== IGHM – Immunoglobulin heavy constant mu, Oryctolagus cuniculus ==

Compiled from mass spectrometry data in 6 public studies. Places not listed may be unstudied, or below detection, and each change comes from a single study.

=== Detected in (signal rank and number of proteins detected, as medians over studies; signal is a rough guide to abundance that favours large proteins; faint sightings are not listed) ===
  seminal plasma: #11 of 390 (1 study)
  heart left ventricle: #200 of 4300 (1 study)
  liver: #150 of 800 (3 studies, 150 to 170)
  liver (Oryctolagus cuniculus with Rabbit haemorrhagic disease virus): #440 of 1200 (1 study)

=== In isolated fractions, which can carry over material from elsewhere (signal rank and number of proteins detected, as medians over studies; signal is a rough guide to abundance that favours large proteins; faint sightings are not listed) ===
  blood serum, depleted of abundant proteins: #16 of 310 (1 study)
  blood serum, depleted of abundant proteins (Oryctolagus cuniculus with Schistosoma japonicum): #17 of 280 (1 study)

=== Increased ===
  serum of New Zealand rabbits depleted of albumin and IgG | 6 weeks after Schistosoma japonicum infection vs before infection | 4.5-fold (n=3, technical repeats)